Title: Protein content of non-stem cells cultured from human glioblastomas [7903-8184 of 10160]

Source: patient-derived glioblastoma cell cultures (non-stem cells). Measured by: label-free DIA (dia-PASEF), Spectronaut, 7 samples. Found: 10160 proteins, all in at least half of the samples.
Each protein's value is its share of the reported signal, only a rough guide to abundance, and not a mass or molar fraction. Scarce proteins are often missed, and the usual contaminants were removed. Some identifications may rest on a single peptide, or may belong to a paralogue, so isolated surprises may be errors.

7903. Mediator of RNA polymerase II transcription subunit 9 (MED9) [Q9NWA0] [6.1 ppm]
7904. BTB/POZ domain-containing protein KCTD18 (KCTD18) [Q6PI47] [6.1 ppm]
7905. Flt3-interacting zinc finger protein 1 (FIZ1) [Q96SL8] [6.1 ppm, found in 6 of 7]
7906. StAR-related lipid transfer protein 4 (STARD4) [Q96DR4] [6.1 ppm, found in 6 of 7]
7907. Xaa-Arg dipeptidase (PM20D2) [Q8IYS1] [6.1 ppm]
7908. WD repeat-containing protein 53 (WDR53) [Q7Z5U6] [6.1 ppm]
7909. Protein DOP1A (DOP1A) [Q5JWR5] [6.1 ppm]
7910. PDZ domain-containing protein GIPC3 (GIPC3) [Q8TF64] [6.1 ppm]
7911. RCC1 and BTB domain-containing protein 2 (RCBTB2) [O95199] [6.1 ppm]
7912. Lysine-specific demethylase 4B (KDM4B) [O94953] [6 ppm]
7913. Rho GTPase-activating protein 25 (ARHGAP25) [P42331] [6 ppm]
7914. Zinc finger protein 227 (ZNF227) [Q86WZ6] [6 ppm]
7915. Rho-related GTP-binding protein RhoQ (RHOQ) [P17081] [6 ppm]
7916. Kinesin-like protein KIF3C (KIF3C) [O14782] [6 ppm]
7917. Pecanex-like protein 3 (PCNX3) [Q9H6A9] [6 ppm]
7918. Tissue factor pathway inhibitor (TFPI) [P10646] [6 ppm]
7919. FAST kinase domain-containing protein 5, mitochondrial (FASTKD5) [Q7L8L6] [6 ppm]
7920. Serine/threonine-protein kinase WNK2 (WNK2) [Q9Y3S1] [6 ppm]
7921. Serine/threonine-protein kinase WNK4 (WNK4) [Q96J92] [6 ppm, found in 5 of 7]
7922. E3 ubiquitin-protein ligase RNF166 (RNF166) [Q96A37] [6 ppm]
7923. Fibroleukin (FGL2) [Q14314] [6 ppm, found in 5 of 7]
7924. Liver carboxylesterase 1 (CES1) [P23141] [6 ppm]
7925. Spectrin beta chain, non-erythrocytic 2 (SPTBN2) [O15020] [6 ppm]
7926. GATA zinc finger domain-containing protein 1 (GATAD1) [Q8WUU5] [6 ppm]
7927. Zinc finger protein 804B (ZNF804B) [A4D1E1] [6 ppm]
7928. Bromodomain-containing protein 9 (BRD9) [Q9H8M2] [6 ppm]
7929. Semaphorin-3A (SEMA3A) [Q14563] [6 ppm, found in 5 of 7]
7930. Lysine-specific demethylase 3A (KDM3A) [Q9Y4C1] [6 ppm]
7931. Transcription initiation factor TFIID subunit 2 (TAF2) [Q6P1X5] [6 ppm]
7932. Low-density lipoprotein receptor-related protein 12 (LRP12) [Q9Y561] [6 ppm]
7933. LanC-like protein 3 (LANCL3) [Q6ZV70] [6 ppm, found in 5 of 7]
7934. DNA replication ATP-dependent helicase/nuclease DNA2 (DNA2) [P51530] [6 ppm]
7935. MHC class II regulatory factor RFX1 (RFX1) [P22670] [6 ppm]
7936. Receptor-type tyrosine-protein phosphatase zeta (PTPRZ1) [P23471] [6 ppm, found in 6 of 7]
7937. Ribonuclease H1 (RNASEH1) [O60930] [6 ppm]
7938. Kinesin-like protein KIF15 (KIF15) [Q9NS87] [6 ppm]
7939. Sterile alpha motif domain-containing protein 1 (SAMD1) [Q6SPF0] [6 ppm]
7940. Spectrin beta chain, non-erythrocytic 4 (SPTBN4) [Q9H254] [6 ppm]
7941. Testis-specific Y-encoded-like protein 5 (TSPYL5) [Q86VY4] [6 ppm]
7942. Twisted gastrulation protein homolog 1 (TWSG1) [Q9GZX9] [6 ppm]
7943. G2/mitotic-specific cyclin-B1 (CCNB1) [P14635] [6 ppm]
7944. Integral membrane protein GPR180 (GPR180) [Q86V85] [6 ppm]
7945. Ras-related protein Rab-28 (RAB28) [P51157] [6 ppm]
7946. Brain mitochondrial carrier protein 1 (SLC25A14) [O95258] [5.9 ppm, found in 6 of 7]
7947. Actin maturation protease (ACTMAP) [Q5BKX5] [5.9 ppm]
7948. F-box DNA helicase 1 (FBH1) [Q8NFZ0] [5.9 ppm]
7949. Nephronectin (NPNT) [Q6UXI9] [5.9 ppm]
7950. SWI/SNF-related matrix-associated actin-dependent regulator of chromatin subfamily D member 2 (SMARCD2) [Q92925] [5.9 ppm]
7951. YEATS domain-containing protein 4 (YEATS4) [O95619] [5.9 ppm]
7952. Chromodomain-helicase-DNA-binding protein 5 (CHD5) [Q8TDI0] [5.9 ppm, found in 5 of 7]
7953. Zinc finger and BTB domain-containing protein 45 (ZBTB45) [Q96K62] [5.9 ppm, found in 6 of 7]
7954. Ubiquitin carboxyl-terminal hydrolase 33 (USP33) [Q8TEY7] [5.9 ppm]
7955. Tetratricopeptide repeat protein 7A (TTC7A) [Q9ULT0] [5.9 ppm, found in 6 of 7]
7956. Transcription factor AP-2-alpha (TFAP2A) [P05549] [5.9 ppm, found in 6 of 7]
7957. Metallophosphoesterase 1 (MPPE1) [Q53F39] [5.9 ppm]
7958. Mitogen-activated protein kinase 13 (MAPK13) [O15264] [5.9 ppm, found in 6 of 7]
7959. Large neutral amino acids transporter small subunit 4 (SLC43A2) [Q8N370] [5.9 ppm]
7960. Zinc finger protein basonuclin-2 (BNC2) [Q6ZN30] [5.9 ppm]
7961. RING1 and YY1-binding protein (RYBP) [Q8N488] [5.9 ppm]
7962. Mitochondrial S-adenosylmethionine carrier protein (SLC25A26) [Q70HW3] [5.9 ppm]
7963. Adhesion G protein-coupled receptor B2 (ADGRB2) [O60241] [5.9 ppm, found in 4 of 7]
7964. ETS domain-containing protein Elk-1 (ELK1) [P19419] [5.9 ppm]
7965. NK-tumor recognition protein (NKTR) [P30414] [5.9 ppm]
7966. Target of EGR1 protein 1 (TOE1) [Q96GM8] [5.9 ppm]
7967. U3 small nucleolar RNA-associated protein 18 homolog (UTP18) [Q9Y5J1] [5.9 ppm, found in 6 of 7]
7968. Kelch-like protein 21 (KLHL21) [Q9UJP4] [5.9 ppm]
7969. Myb/SANT-like DNA-binding domain-containing protein 2 (MSANTD2) [Q6P1R3] [5.9 ppm, found in 6 of 7]
7970. Kinesin-like protein KIF18B (KIF18B) [Q86Y91] [5.9 ppm]
7971. Actin-binding protein WASF3 (WASF3) [Q9UPY6] [5.9 ppm]
7972. Small integral membrane protein 7 (SMIM7) [Q9BQ49] [5.9 ppm]
7973. Target of Nesh-SH3 (ABI3BP) [Q7Z7G0] [5.9 ppm]
7974. AMSH-like protease (STAMBPL1) [Q96FJ0] [5.9 ppm]
7975. Mediator of DNA damage checkpoint protein 1 (MDC1) [Q14676] [5.9 ppm]
7976. MAP7 domain-containing protein 2 (MAP7D2) [Q96T17] [5.9 ppm, found in 5 of 7]
7977. Cone cGMP-specific 3',5'-cyclic phosphodiesterase subunit alpha' (PDE6C) [P51160] [5.9 ppm, found in 6 of 7]
7978. Collagen alpha-5(IV) chain (COL4A5) [P29400] [5.9 ppm, found in 6 of 7]
7979. Capping protein-inhibiting regulator of actin dynamics (CRACD) [Q6ZU35] [5.9 ppm]
7980. Mitogen-activated protein kinase-binding protein 1 (MAPKBP1) [O60336] [5.9 ppm]
7981. C-Maf-inducing protein (CMIP) [Q8IY22] [5.9 ppm]
7982. Phosphatidylinositol N-acetylglucosaminyltransferase subunit A (PIGA) [P37287] [5.9 ppm]
7983. Rho guanine nucleotide exchange factor 9 (ARHGEF9) [O43307] [5.9 ppm]
7984. Transmembrane protein 169 (TMEM169) [Q96HH4] [5.9 ppm, found in 6 of 7]
7985. Epoxide hydrolase 4 (EPHX4) [Q8IUS5] [5.9 ppm, found in 5 of 7]
7986. Adenine nucleotide translocase lysine N-methyltransferase (ANTKMT) [Q9BQD7] [5.9 ppm]
7987. Serine/threonine-protein kinase Chk2 (CHEK2) [O96017] [5.9 ppm]
7988. Tyrosine-protein kinase Fyn (FYN) [P06241] [5.9 ppm]
7989. Ankyrin repeat domain-containing protein 39 (ANKRD39) [Q53RE8] [5.9 ppm]
7990. Ribonuclease H2 subunit B (RNASEH2B) [Q5TBB1] [5.9 ppm]
7991. Paralemmin-3 (PALM3) [A6NDB9] [5.9 ppm, found in 4 of 7]
7992. Zinc finger homeobox protein 4 (ZFHX4) [Q86UP3] [5.9 ppm, found in 6 of 7]
7993. E3 ubiquitin-protein ligase TRIM11 (TRIM11) [Q96F44] [5.9 ppm]
7994. Aldehyde dehydrogenase, dimeric NADP-preferring (ALDH3A1) [P30838] [5.9 ppm]
7995. 2-oxoglutarate and iron-dependent oxygenase domain-containing protein 2 (OGFOD2) [Q6N063] [5.9 ppm]
7996. Lysine-specific demethylase 2B (KDM2B) [Q8NHM5] [5.9 ppm, found in 6 of 7]
7997. Bifunctional 3'-5' exonuclease/ATP-dependent helicase WRN (WRN) [Q14191] [5.9 ppm]
7998. Endonuclease 8-like 2 (NEIL2) [Q969S2] [5.9 ppm]
7999. ER degradation-enhancing alpha-mannosidase-like protein 1 (EDEM1) [Q92611] [5.9 ppm]
8000. Zinc finger protein 318 (ZNF318) [Q5VUA4] [5.9 ppm]
8001. Protein Wiz (WIZ) [O95785] [5.8 ppm]
8002. Inositol polyphosphate 4-phosphatase type II (INPP4B) [O15327] [5.8 ppm]
8003. Calmodulin-regulated spectrin-associated protein 3 (CAMSAP3) [Q9P1Y5] [5.8 ppm]
8004. DNA (cytosine-5)-methyltransferase 3A (DNMT3A) [Q9Y6K1] [5.8 ppm]
8005. 3-hydroxy-3-methylglutaryl-coenzyme A reductase (HMGCR) [P04035] [5.8 ppm]
8006. KICSTOR complex protein ITFG2 (ITFG2) [Q969R8] [5.8 ppm]
8007. Ubiquitin-ribosomal protein eL40 fusion protein (UBA52) [P62987] [5.8 ppm]
8008. Liprin-alpha-2 (PPFIA2) [O75334] [5.8 ppm, found in 5 of 7]
8009. Interleukin-10 receptor subunit beta (IL10RB) [Q08334] [5.8 ppm]
8010. Nuclear receptor coactivator 3 (NCOA3) [Q9Y6Q9] [5.8 ppm]
8011. Protein ILRUN (ILRUN) [Q9H6K1] [5.8 ppm]
8012. Pre-mRNA-splicing factor 18 (PRPF18) [Q99633] [5.8 ppm]
8013. Leucine-rich repeat-containing G-protein coupled receptor 4 (LGR4) [Q9BXB1] [5.8 ppm]
8014. Ubiquitin carboxyl-terminal hydrolase 42 (USP42) [Q9H9J4] [5.8 ppm]
8015. Protocadherin-9 (PCDH9) [Q9HC56] [5.8 ppm]
8016. Tubulin alpha-8 chain (TUBA8) [Q9NY65] [5.8 ppm, found in 6 of 7]
8017. tRNA-uridine aminocarboxypropyltransferase 1 (DTWD1) [Q8N5C7] [5.8 ppm]
8018. Apoptosis regulator Bcl-2 (BCL2) [P10415] [5.8 ppm]
8019. VPS9 domain-containing protein 1 (VPS9D1) [Q9Y2B5] [5.8 ppm]
8020. Calcium homeostasis modulator protein 2 (CALHM2) [Q9HA72] [5.8 ppm]
8021. U3 small nucleolar RNA-associated protein NOL7 (NOL7) [Q9UMY1] [5.8 ppm]
8022. Testis-specific Y-encoded-like protein 4 (TSPYL4) [Q9UJ04] [5.8 ppm]
8023. DNA-directed RNA polymerase III subunit RPC10 (POLR3K) [Q9Y2Y1] [5.8 ppm, found in 6 of 7]
8024. Ribonuclease P protein subunit p14 (RPP14) [O95059] [5.8 ppm]
8025. Ubiquinone biosynthesis monooxygenase COQ6, mitochondrial (COQ6) [Q9Y2Z9] [5.8 ppm]
8026. tRNA N(3)-cytidine methyltransferase METTL6 (METTL6) [Q8TCB7] [5.8 ppm, found in 5 of 7]
8027. WD repeat and FYVE domain-containing protein 2 (WDFY2) [Q96P53] [5.8 ppm]
8028. m7GpppN-mRNA hydrolase (DCP2) [Q8IU60] [5.8 ppm]
8029. Scavenger receptor class A member 3 (SCARA3) [Q6AZY7] [5.8 ppm, found in 5 of 7]
8030. Uncharacterized protein KIAA1755 (KIAA1755) [Q5JYT7] [5.8 ppm]
8031. Ankyrin repeat domain-containing protein 27 (ANKRD27) [Q96NW4] [5.8 ppm]
8032. USP6 N-terminal-like protein (USP6NL) [Q92738] [5.8 ppm]
8033. Neurensin-2 (NRSN2) [Q9GZP1] [5.8 ppm]
8034. HLA class I histocompatibility antigen, alpha chain E (HLA-E) [P13747] [5.8 ppm]
8035. Bcl-2-like protein 2 (BCL2L2) [Q92843] [5.8 ppm]
8036. D-aspartate oxidase (DDO) [Q99489] [5.8 ppm, found in 6 of 7]
8037. SH3 domain-binding protein 1 (SH3BP1) [Q9Y3L3] [5.8 ppm]
8038. Choline dehydrogenase, mitochondrial (CHDH) [Q8NE62] [5.8 ppm, found in 6 of 7]
8039. A disintegrin and metalloproteinase with thrombospondin motifs 7 (ADAMTS7) [Q9UKP4] [5.7 ppm]
8040. Leupaxin (LPXN) [O60711] [5.7 ppm]
8041. Annexin A10 (ANXA10) [Q9UJ72] [5.7 ppm, found in 5 of 7]
8042. Dolichyldiphosphatase 1 (DOLPP1) [Q86YN1] [5.7 ppm]
8043. Interferon-related developmental regulator 2 (IFRD2) [Q12894] [5.7 ppm]
8044. Mucin-1 (MUC1) [P15941] [5.7 ppm]
8045. Endoplasmic reticulum membrane sensor NFE2L1 (NFE2L1) [Q14494] [5.7 ppm]
8046. Beta-1,4-glucuronyltransferase 1 (B4GAT1) [O43505] [5.7 ppm]
8047. Tripartite motif-containing protein 14 (TRIM14) [Q14142] [5.7 ppm]
8048. Histone deacetylase 3 (HDAC3) [O15379] [5.7 ppm]
8049. Retrotransposon Gag-like protein 6 (RTL6) [Q6ICC9] [5.7 ppm]
8050. Tumor necrosis factor receptor superfamily member 11B (TNFRSF11B) [O00300] [5.7 ppm, found in 6 of 7]
8051. Homeobox protein TGIF1 (TGIF1) [Q15583] [5.7 ppm, found in 6 of 7]
8052. Kelch-like protein 12 (KLHL12) [Q53G59] [5.7 ppm]
8053. Tetraspanin-5 (TSPAN5) [P62079] [5.7 ppm]
8054. ATP-binding cassette sub-family C member 6 (ABCC6) [O95255] [5.7 ppm]
8055. Neuroguidin (NGDN) [Q8NEJ9] [5.7 ppm]
8056. Serine/threonine-protein kinase 32C (STK32C) [Q86UX6] [5.7 ppm]
8057. COUP transcription factor 1 (NR2F1) [P10589] [5.7 ppm]
8058. X-linked retinitis pigmentosa GTPase regulator (RPGR) [Q92834] [5.7 ppm]
8059. Little elongation complex subunit 2 (ICE2) [Q659A1] [5.7 ppm]
8060. Ran guanine nucleotide release factor (RANGRF) [Q9HD47] [5.7 ppm]
8061. Pre-mRNA-processing factor 40 homolog B (PRPF40B) [Q6NWY9] [5.7 ppm]
8062. Aldehyde oxidase (AOX1) [Q06278] [5.7 ppm]
8063. Voltage-dependent calcium channel subunit alpha-2/delta-2 (CACNA2D2) [Q9NY47] [5.7 ppm]
8064. Coiled-coil domain-containing protein 137 (CCDC137) [Q6PK04] [5.7 ppm]
8065. Eukaryotic translation initiation factor 4E-binding protein 2 (EIF4EBP2) [Q13542] [5.7 ppm]
8066. Kelch-like protein 36 (KLHL36) [Q8N4N3] [5.7 ppm]
8067. Solute carrier family 66 member 2 (SLC66A2) [Q8N2U9] [5.7 ppm]
8068. Iron-sulfur cluster co-chaperone protein HscB (HSCB) [Q8IWL3] [5.7 ppm]
8069. Zinc finger protein 579 (ZNF579) [Q8NAF0] [5.7 ppm]
8070. Secretory phospholipase A2 receptor (PLA2R1) [Q13018] [5.7 ppm]
8071. Patched domain-containing protein 1 (PTCHD1) [Q96NR3] [5.7 ppm, found in 5 of 7]
8072. Immediate early response gene 5-like protein (IER5L) [Q5T953] [5.7 ppm, found in 6 of 7]
8073. NAD(P)H oxidoreductase RTN4IP1, mitochondrial (RTN4IP1) [Q8WWV3] [5.7 ppm]
8074. ETS-related transcription factor Elf-1 (ELF1) [P32519] [5.7 ppm]
8075. Suppressor of tumorigenicity 7 protein-like (ST7L) [Q8TDW4] [5.7 ppm]
8076. Circadian locomoter output cycles protein kaput (CLOCK) [O15516] [5.7 ppm]
8077. DNA replication complex GINS protein SLD5 (GINS4) [Q9BRT9] [5.7 ppm]
8078. Mediator of RNA polymerase II transcription subunit 26 (MED26) [O95402] [5.7 ppm]
8079. Transmembrane protein 154 (TMEM154) [Q6P9G4] [5.7 ppm, found in 6 of 7]
8080. Arginine-glutamic acid dipeptide repeats protein (RERE) [Q9P2R6] [5.7 ppm]
8081. Homeobox protein PKNOX2 (PKNOX2) [Q96KN3] [5.7 ppm]
8082. tRNA N6-adenosine threonylcarbamoyltransferase, mitochondrial (OSGEPL1) [Q9H4B0] [5.7 ppm]
8083. Interferon-induced protein 44-like (IFI44L) [Q53G44] [5.6 ppm, found in 6 of 7]
8084. Fucose mutarotase (FUOM) [A2VDF0] [5.6 ppm]
8085. Nephrocystin-3 (NPHP3) [Q7Z494] [5.6 ppm]
8086. Zinc finger protein 813 (ZNF813) [Q6ZN06] [5.6 ppm]
8087. Solute carrier family 22 member 17 (SLC22A17) [Q8WUG5] [5.6 ppm]
8088. Retinoic acid receptor RXR-alpha (RXRA) [P19793] [5.6 ppm]
8089. tRNA-dihydrouridine(16/17) synthase [NAD(P)(+)]-like (DUS1L) [Q6P1R4] [5.6 ppm]
8090. DEP domain-containing protein 7 (DEPDC7) [Q96QD5] [5.6 ppm, found in 6 of 7]
8091. Kinesin-like protein KIFC1 (KIFC1) [Q9BW19] [5.6 ppm]
8092. E3 ubiquitin-protein ligase RNF10 (RNF10) [Q8N5U6] [5.6 ppm]
8093. Methyl-CpG-binding protein 2 (MECP2) [P51608] [5.6 ppm]
8094. Coiled-coil domain-containing protein 28A (CCDC28A) [Q8IWP9] [5.6 ppm]
8095. Protein phosphatase 1E (PPM1E) [Q8WY54] [5.6 ppm]
8096. Repressor of RNA polymerase III transcription MAF1 homolog (MAF1) [Q9H063] [5.6 ppm]
8097. 2-(3-amino-3-carboxypropyl)histidine synthase subunit 1 (DPH1) [Q9BZG8] [5.6 ppm]
8098. Kinetochore-associated protein DSN1 homolog (DSN1) [Q9H410] [5.6 ppm]
8099. EMILIN-1 (EMILIN1) [Q9Y6C2] [5.6 ppm]
8100. DnaJ homolog subfamily A member 4 (DNAJA4) [Q8WW22] [5.6 ppm]
8101. Sterile alpha motif domain-containing protein 11 (SAMD11) [Q96NU1] [5.6 ppm, found in 4 of 7]
8102. Protein FAM171A1 (FAM171A1) [Q5VUB5] [5.6 ppm]
8103. Aquaporin-4 (AQP4) [P55087] [5.6 ppm, found in 6 of 7]
8104. Glycerol-3-phosphate acyltransferase 1, mitochondrial (GPAM) [Q9HCL2] [5.6 ppm]
8105. Transcription factor MafK (MAFK) [O60675] [5.6 ppm, found in 6 of 7]
8106. Carbohydrate sulfotransferase 2 (CHST2) [Q9Y4C5] [5.6 ppm]
8107. GTP cyclohydrolase 1 feedback regulatory protein (GCHFR) [P30047] [5.6 ppm, found in 6 of 7]
8108. E3 ubiquitin-protein ligase RNF34 (RNF34) [Q969K3] [5.6 ppm]
8109. Pleckstrin homology-like domain family B member 3 (PHLDB3) [Q6NSJ2] [5.6 ppm, found in 5 of 7]
8110. Malignant T-cell-amplified sequence 2 (MCTS2) [A0A3B3IRV3] [5.6 ppm]
8111. Progesterone-induced-blocking factor 1 (PIBF1) [Q8WXW3] [5.6 ppm]
8112. ORC ubiquitin ligase 1 (OBI1) [Q5W0B1] [5.6 ppm]
8113. Protein broad-minded (TBC1D32) [Q96NH3] [5.6 ppm]
8114. ATPase family AAA domain-containing protein 2 (ATAD2) [Q6PL18] [5.6 ppm]
8115. Mammalian ependymin-related protein 1 (EPDR1) [Q9UM22] [5.6 ppm]
8116. AP-1 complex subunit sigma-3 (AP1S3) [Q96PC3] [5.6 ppm]
8117. Protein sidekick-2 (SDK2) [Q58EX2] [5.6 ppm]
8118. Formin-2 (FMN2) [Q9NZ56] [5.6 ppm]
8119. Adenomatous polyposis coli protein (APC) [P25054] [5.6 ppm]
8120. Plexin-A4 (PLXNA4) [Q9HCM2] [5.6 ppm]
8121. Isoaspartyl peptidase/L-asparaginase (ASRGL1) [Q7L266] [5.6 ppm]
8122. Signal peptide, CUB and EGF-like domain-containing protein 3 (SCUBE3) [Q8IX30] [5.6 ppm]
8123. Follistatin (FST) [P19883] [5.6 ppm]
8124. Histone-lysine N-methyltransferase 2A (KMT2A) [Q03164] [5.6 ppm]
8125. Cerebellar degeneration-related protein 2 (CDR2) [Q01850] [5.6 ppm]
8126. Rho GTPase-activating protein 11A (ARHGAP11A) [Q6P4F7] [5.6 ppm, found in 4 of 7]
8127. Neuronal pentraxin receptor (NPTXR) [O95502] [5.6 ppm, found in 6 of 7]
8128. Homeobox and leucine zipper protein Homez (HOMEZ) [Q8IX15] [5.5 ppm]
8129. Centriolar coiled-coil protein of 110 kDa (CCP110) [O43303] [5.5 ppm]
8130. Ubiquitin carboxyl-terminal hydrolase 35 (USP35) [Q9P2H5] [5.5 ppm]
8131. DNA repair and recombination protein RAD54B (RAD54B) [Q9Y620] [5.5 ppm, found in 6 of 7]
8132. Cilia- and flagella-associated protein 97 (CFAP97) [Q9P2B7] [5.5 ppm]
8133. Leucine-rich repeat-containing protein 4B (LRRC4B) [Q9NT99] [5.5 ppm, found in 5 of 7]
8134. Kynurenine/alpha-aminoadipate aminotransferase, mitochondrial (AADAT) [Q8N5Z0] [5.5 ppm, found in 6 of 7]
8135. Condensin-2 complex subunit D3 (NCAPD3) [P42695] [5.5 ppm]
8136. Structural maintenance of chromosomes protein 5 (SMC5) [Q8IY18] [5.5 ppm]
8137. Phospholipid transfer protein C2CD2L (C2CD2L) [O14523] [5.5 ppm]
8138. TERF1-interacting nuclear factor 2 (TINF2) [Q9BSI4] [5.5 ppm]
8139. Diacylglycerol kinase theta (DGKQ) [P52824] [5.5 ppm]
8140. Zinc finger and SCAN domain-containing protein 30 (ZSCAN30) [Q86W11] [5.5 ppm, found in 5 of 7]
8141. Cullin-9 (CUL9) [Q8IWT3] [5.5 ppm]
8142. Endonuclease/exonuclease/phosphatase family domain-containing protein 1 (EEPD1) [Q7L9B9] [5.5 ppm, found in 6 of 7]
8143. Interferon alpha-inducible protein 6 (IFI6) [P09912] [5.5 ppm, found in 4 of 7]
8144. Lysine-specific demethylase 4A (KDM4A) [O75164] [5.5 ppm]
8145. Protein FAM83H (FAM83H) [Q6ZRV2] [5.5 ppm, found in 6 of 7]
8146. Soluble scavenger receptor cysteine-rich domain-containing protein SSC5D (SSC5D) [A1L4H1] [5.5 ppm]
8147. Sphingosine 1-phosphate receptor 2 (S1PR2) [O95136] [5.5 ppm]
8148. Ubiquitin carboxyl-terminal hydrolase 54 (USP54) [Q70EL1] [5.5 ppm]
8149. DnaJ homolog subfamily B member 5 (DNAJB5) [O75953] [5.5 ppm]
8150. Palmitoyltransferase ZDHHC12 (ZDHHC12) [Q96GR4] [5.5 ppm]
8151. Borealin (CDCA8) [Q53HL2] [5.5 ppm, found in 5 of 7]
8152. HSPB1-associated protein 1 (HSPBAP1) [Q96EW2] [5.5 ppm]
8153. DnaJ homolog subfamily C member 15 (DNAJC15) [Q9Y5T4] [5.5 ppm]
8154. S-phase kinase-associated protein 2 (SKP2) [Q13309] [5.5 ppm]
8155. A-kinase anchor protein 7 isoform gamma (AKAP7) [Q9P0M2] [5.5 ppm]
8156. Putative pre-mRNA-splicing factor ATP-dependent RNA helicase DHX32 (DHX32) [Q7L7V1] [5.5 ppm]
8157. Nuclear receptor coactivator 6 (NCOA6) [Q14686] [5.5 ppm]
8158. Sterile alpha motif domain-containing protein 14 (SAMD14) [Q8IZD0] [5.5 ppm, found in 6 of 7]
8159. E3 ubiquitin-protein ligase PDZRN3 (PDZRN3) [Q9UPQ7] [5.4 ppm]
8160. Histone-lysine N-methyltransferase SETD1B (SETD1B) [Q9UPS6] [5.4 ppm]
8161. Rho GTPase-activating protein 22 (ARHGAP22) [Q7Z5H3] [5.4 ppm]
8162. Interferon alpha/beta receptor 1 (IFNAR1) [P17181] [5.4 ppm, found in 6 of 7]
8163. Oxysterols receptor LXR-beta (NR1H2) [P55055] [5.4 ppm]
8164. Transmembrane protein 44 (TMEM44) [Q2T9K0] [5.4 ppm]
8165. Condensin-2 complex subunit G2 (NCAPG2) [Q86XI2] [5.4 ppm]
8166. Cyclic AMP-responsive element-binding protein 5 (CREB5) [Q02930] [5.4 ppm]
8167. Glutathione-specific gamma-glutamylcyclotransferase 2 (CHAC2) [Q8WUX2] [5.4 ppm]
8168. Protein arginine N-methyltransferase 9 (PRMT9) [Q6P2P2] [5.4 ppm]
8169. Inositol-trisphosphate 3-kinase C (ITPKC) [Q96DU7] [5.4 ppm]
8170. Leucine-rich repeat-containing protein 28 (LRRC28) [Q86X40] [5.4 ppm]
8171. Cx9C motif-containing protein 4 (CMC4) [P56277] [5.4 ppm]
8172. Carnosine N-methyltransferase (CARNMT1) [Q8N4J0] [5.4 ppm, found in 6 of 7]
8173. Serine/threonine-protein kinase MARK1 (MARK1) [Q9P0L2] [5.4 ppm]
8174. WW domain-containing adapter protein with coiled-coil (WAC) [Q9BTA9] [5.4 ppm]
8175. UBX domain-containing protein 8 (UBXN8) [O00124] [5.4 ppm]
8176. Tubby-related protein 4 (TULP4) [Q9NRJ4] [5.4 ppm]
8177. Vitamin K-dependent protein S (PROS1) [P07225] [5.4 ppm]
8178. MyoD family inhibitor domain-containing protein (MDFIC) [Q9P1T7] [5.4 ppm]
8179. Kinesin-like protein KIF20A (KIF20A) [O95235] [5.4 ppm]
8180. Protein preY, mitochondrial (PYURF) [Q96I23] [5.4 ppm]
8181. Ectoderm-neural cortex protein 1 (ENC1) [O14682] [5.4 ppm, found in 6 of 7]
8182. Receptor-type tyrosine-protein phosphatase F (PTPRF) [P10586] [5.4 ppm]
8183. Fasciculation and elongation protein zeta-1 (FEZ1) [Q99689] [5.4 ppm]
8184. Sister chromatid cohesion protein DCC1 (DSCC1) [Q9BVC3] [5.4 ppm, found in 6 of 7]